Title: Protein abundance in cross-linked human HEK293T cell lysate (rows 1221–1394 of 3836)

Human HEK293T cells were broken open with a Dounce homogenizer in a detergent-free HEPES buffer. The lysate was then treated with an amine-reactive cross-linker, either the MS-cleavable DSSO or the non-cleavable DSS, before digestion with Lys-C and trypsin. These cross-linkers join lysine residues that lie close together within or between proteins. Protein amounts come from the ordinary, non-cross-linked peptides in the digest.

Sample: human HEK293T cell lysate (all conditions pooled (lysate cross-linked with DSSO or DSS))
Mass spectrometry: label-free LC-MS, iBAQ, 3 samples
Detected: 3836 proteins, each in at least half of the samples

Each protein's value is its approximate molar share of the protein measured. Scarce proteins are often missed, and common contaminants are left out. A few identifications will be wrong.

Gene name,Name,Amount (ppm),Detected in
TNPO3,Transportin-3,69,3/3
PHAX,Phosphorylated adapter RNA export protein,69,3/3
DYNC1LI1,Cytoplasmic dynein 1 light intermediate chain 1,69,3/3
ILKAP,Integrin-linked kinase-associated serine/threonine phosphatase 2C,69,3/3
SZRD1,SUZ RNA-binding domain-containing,69,3/3
RNF138,E3 ubiquitin-protein ligase RNF138,69,3/3
ECPAS,Proteasome adapter and scaffold protein ECM29,68,3/3
HDAC1,Histone deacetylase 1,68,3/3
GSTZ1,Maleylacetoacetate isomerase,68,3/3
CTSD,Cathepsin D,68,3/3
CSTF2,Cleavage stimulation factor subunit 2,68,3/3
GCN1,Stalled ribosome sensor GCN1,68,3/3
NCAPD2,Condensin complex subunit 1,68,3/3
PSPC1,Paraspeckle component 1,67,3/3
UBL4A,Ubiquitin-like protein 4A,67,3/3
COPG2,Coatomer subunit gamma-2,67,3/3
WDR18,WD repeat-containing protein 18,67,3/3
SAAL1,Protein SAAL1,67,3/3
OGFOD1,Prolyl 3-hydroxylase OGFOD1,67,3/3
NLN,"Neurolysin, mitochondrial",67,3/3
JMJD6,Bifunctional arginine demethylase and lysyl-hydroxylase JMJD6,67,3/3
OSBP,Oxysterol-binding protein 1,67,3/3
DENR,Density-regulated protein,67,3/3
WDR26,WD repeat-containing protein 26,66,3/3
NUDT3,Diphosphoinositol polyphosphate phosphohydrolase 1,66,3/3
CTNNBL1,Beta-catenin-like protein 1,66,3/3
CHRAC1,Chromatin accessibility complex protein 1,66,3/3
FBXO22,F-box only protein 22,66,3/3
FTO,Alpha-ketoglutarate-dependent dioxygenase FTO,66,3/3
CAMK1,Calcium/calmodulin-dependent protein kinase type 1,66,3/3
BCAS2,Pre-mRNA-splicing factor SPF27,66,3/3
SRSF10,Serine/arginine-rich splicing factor 10,66,3/3
FAM50A,Protein FAM50A,65,3/3
TRMT6,tRNA (adenine(58)-N(1))-methyltransferase non-catalytic subunit TRM6,65,3/3
PACSIN2,Protein kinase C and casein kinase substrate in neurons protein 2,65,3/3
CDK2,Cyclin-dependent kinase 2,65,3/3
GATD1,Glutamine amidotransferase-like class 1 domain-containing protein 1,65,3/3
CUL1,Cullin-1,65,3/3
DOHH,Deoxyhypusine hydroxylase,65,3/3
IMPA1,Inositol monophosphatase 1,65,3/3
DHPS,Deoxyhypusine synthase,65,3/3
TAB2,TGF-beta-activated kinase 1 and MAP3K7-binding protein 2,65,2/3
EXOSC9,Exosome complex component RRP45,65,3/3
LRRC40,Leucine-rich repeat-containing protein 40,65,3/3
HSPA9,"Stress-70 protein, mitochondrial",65,3/3
RBM14,RNA-binding protein 14,64,3/3
SLC1A5,Neutral amino acid transporter B(0),64,3/3
RPAP3,RNA polymerase II-associated protein 3,64,3/3
DRG2,Developmentally-regulated GTP-binding protein 2,64,3/3
TXNDC12,Thioredoxin domain-containing protein 12,64,2/3
TPP2,Tripeptidyl-peptidase 2,63,3/3
NIF3L1,NIF3-like protein 1,63,3/3
PPP2R5D,Serine/threonine-protein phosphatase 2A 56 kDa regulatory subunit delta isoform,63,3/3
SAMHD1,Deoxynucleoside triphosphate triphosphohydrolase SAMHD1,63,3/3
DR1,Protein Dr1,63,3/3
SLC16A1,Monocarboxylate transporter 1,63,3/3
IRGQ,Immunity-related GTPase family Q protein,63,3/3
PPIL4,Peptidyl-prolyl cis-trans isomerase-like 4,63,3/3
SNX6,Sorting nexin-6,63,3/3
TPD52,Tumor protein D52,63,2/3
SMU1,WD40 repeat-containing protein SMU1,63,3/3
RAB6A,Ras-related protein Rab-6A,63,3/3
ARHGAP1,Rho GTPase-activating protein 1,63,3/3
UBE2E1/UBE2E2/UBE2E3,Ubiquitin-conjugating enzyme E2 E1,62,2/3
FERMT2,Fermitin family homolog 2,62,3/3
SLC3A2,Amino acid transporter heavy chain SLC3A2,62,3/3
EPB41L2,Band 4.1-like protein 2,62,3/3
ATG3,Ubiquitin-like-conjugating enzyme ATG3,62,2/3
EXOSC3,Exosome complex component RRP40,61,3/3
PSMG1,Proteasome assembly chaperone 1,61,3/3
GYS1,"Glycogen [starch] synthase, muscle",61,3/3
PRIM2,DNA primase large subunit,61,3/3
OGFR,Opioid growth factor receptor,61,3/3
DCK,Deoxycytidine kinase,61,3/3
SPR,Sepiapterin reductase,61,3/3
SHMT1,"Serine hydroxymethyltransferase, cytosolic",61,3/3
CCDC6,Coiled-coil domain-containing protein 6,60,3/3
CYB5R3,NADH-cytochrome b5 reductase 3,60,3/3
QKI,KH domain-containing RNA-binding protein QKI,60,3/3
NAA20,N-alpha-acetyltransferase 20,60,3/3
LACTB2,Endoribonuclease LACTB2,60,3/3
TOM1,Target of Myb1 membrane trafficking protein,60,3/3
PRPSAP1,Phosphoribosyl pyrophosphate synthase-associated protein 1,60,3/3
NUDT1,Oxidized purine nucleoside triphosphate hydrolase,60,3/3
TAB1,TGF-beta-activated kinase 1 and MAP3K7-binding protein 1,60,3/3
CETN2,Centrin-2,60,3/3
RPP25L,Ribonuclease P protein subunit p25-like protein,60,3/3
NOP58,Nucleolar protein 58,60,3/3
CORO7,Coronin-7,59,3/3
MOV10,Helicase MOV-10,59,3/3
SSR4,Translocon-associated protein subunit delta,59,3/3
EXOSC7,Exosome complex component RRP42,59,3/3
SNX1,Sorting nexin-1,59,3/3
MIS18A,Protein Mis18-alpha,59,3/3
PLCG1,"1-phosphatidylinositol 4,5-bisphosphate phosphodiesterase gamma-1",59,3/3
RFC2,Replication factor C subunit 2,59,3/3
METTL1,tRNA (guanine-N(7)-)-methyltransferase,58,3/3
HEBP1,Heme-binding protein 1,58,3/3
VPS25,Vacuolar protein-sorting-associated protein 25,58,3/3
SPTAN1,"Spectrin alpha chain, non-erythrocytic 1",58,3/3
GLRX,Glutaredoxin-1,58,3/3
GAPVD1,GTPase-activating protein and VPS9 domain-containing protein 1,58,3/3
POLR2B,DNA-directed RNA polymerase II subunit RPB2,58,3/3
NOP2,28S rRNA (cytosine(4447)-C(5))-methyltransferase,58,3/3
SERPINH1,Serpin H1,58,3/3
SF3B4,Splicing factor 3B subunit 4,58,3/3
NT5C,"5'(3')-deoxyribonucleotidase, cytosolic type",58,3/3
PIH1D1,PIH1 domain-containing protein 1,58,3/3
ARL2BP,ADP-ribosylation factor-like protein 2-binding protein,58,3/3
WDR73,Integrator complex assembly factor WDR73,57,3/3
AP2A2,AP-2 complex subunit alpha-2,57,3/3
POLR3C,DNA-directed RNA polymerase III subunit RPC3,57,3/3
NSF,Vesicle-fusing ATPase,57,3/3
QTRT1,Queuine tRNA-ribosyltransferase catalytic subunit 1,57,3/3
OVCA2,Esterase OVCA2,57,2/3
PPP6R3,Serine/threonine-protein phosphatase 6 regulatory subunit 3,57,3/3
PRKAR1A,cAMP-dependent protein kinase type I-alpha regulatory subunit,57,3/3
HNRNPH2,Heterogeneous nuclear ribonucleoprotein H2,57,3/3
OSTF1,Osteoclast-stimulating factor 1,57,3/3
GINS1,DNA replication complex GINS protein PSF1,57,3/3
ME1,NADP-dependent malic enzyme,57,3/3
UBLCP1,Ubiquitin-like domain-containing CTD phosphatase 1,57,3/3
IGBP1,Immunoglobulin-binding protein 1,56,3/3
DNM2,Dynamin-2,56,3/3
GNG12,Guanine nucleotide-binding protein G(I)/G(S)/G(O) subunit gamma-12,56,3/3
PRPF6,Pre-mRNA-processing factor 6,56,3/3
GYG1,Glycogenin-1,56,3/3
RFC5,Replication factor C subunit 5,56,3/3
LZTFL1,Leucine zipper transcription factor-like protein 1,56,3/3
DIABLO,Diablo IAP-binding mitochondrial protein,56,3/3
NCBP1,Nuclear cap-binding protein subunit 1,56,3/3
AP1G1,AP-1 complex subunit gamma-1,56,3/3
SCLY,Selenocysteine lyase,56,3/3
POLR2D,DNA-directed RNA polymerase II subunit RPB4,56,3/3
HK1,Hexokinase-1,56,3/3
QNG1,Queuosine 5'-phosphate N-glycosylase/hydrolase,56,3/3
EMD,Emerin,56,3/3
GTPBP4,GTP-binding protein 4,56,3/3
EIF2D,Eukaryotic translation initiation factor 2D,56,3/3
HMGB2,High mobility group protein B2,56,3/3
MTREX,Exosome RNA helicase MTR4,56,3/3
PPIH,Peptidyl-prolyl cis-trans isomerase H,56,3/3
SPAG9,C-Jun-amino-terminal kinase-interacting protein 4,56,3/3
RTCA,RNA 3'-terminal phosphate cyclase,55,3/3
GMPPB,Mannose-1-phosphate guanylyltransferase catalytic subunit beta,55,3/3
ZYX,Zyxin,55,3/3
NAA25,"N-alpha-acetyltransferase 25, NatB auxiliary subunit",55,3/3
LUC7L,Putative RNA-binding protein Luc7-like 1,55,3/3
DPYSL5,Dihydropyrimidinase-related protein 5,55,3/3
CHAC2,Glutathione-specific gamma-glutamylcyclotransferase 2,55,2/3
NIFK,MKI67 FHA domain-interacting nucleolar phosphoprotein,55,3/3
SCRN2,Secernin-2,55,3/3
XRN2,5'-3' exoribonuclease 2,55,3/3
PITHD1,PITH domain-containing protein 1,55,3/3
CPSF6,Cleavage and polyadenylation specificity factor subunit 6,54,3/3
MFAP1,Microfibrillar-associated protein 1,54,3/3
STXBP4,Syntaxin-binding protein 4,54,3/3
GPX1,Glutathione peroxidase 1,54,3/3
SRP54,Signal recognition particle subunit SRP54,54,3/3
PREPL,Prolyl endopeptidase-like,54,3/3
RIC8A,Chaperone Ric-8A,54,3/3
HDGFL2,Hepatoma-derived growth factor-related protein 2,53,3/3
RAD23A,UV excision repair protein RAD23 homolog A,53,3/3
MCRIP1,Mapk-regulated corepressor-interacting protein 1,53,3/3
TPR,Nucleoprotein TPR,53,3/3
ERO1A,ERO1-like protein alpha,53,3/3
SH3GLB2,Endophilin-B2,53,3/3
EIF2AK2,"Interferon-induced, double-stranded RNA-activated protein kinase",53,3/3
SEC23IP,SEC23-interacting protein,53,3/3
HBS1L,HBS1-like protein,53,3/3
FXR2,RNA-binding protein FXR2,53,3/3
CMSS1,Protein CMSS1,53,3/3
HEATR3,HEAT repeat-containing protein 3,53,3/3
POP1,Ribonucleases P/MRP protein subunit POP1,53,3/3